Title: Proline-serine-threonine phosphatase-interacting protein 1 (Pstpip1) in Rattus norvegicus

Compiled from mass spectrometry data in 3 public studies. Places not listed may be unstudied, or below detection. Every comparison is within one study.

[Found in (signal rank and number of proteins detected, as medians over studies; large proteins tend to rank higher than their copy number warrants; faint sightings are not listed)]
  NR8383 cells	rank 830 of 6000 (1 study)

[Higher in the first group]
  NHE6 knockout vs wild type [hippocampus of 8.5-month-old male rats]: 1.4× (n=7)
  3 h after oleic acid vs before treatment [lung tissue of rats]: 1.8× (n=3)
  6 h after oleic acid vs before treatment [lung tissue of rats]: 1.8× (n=3)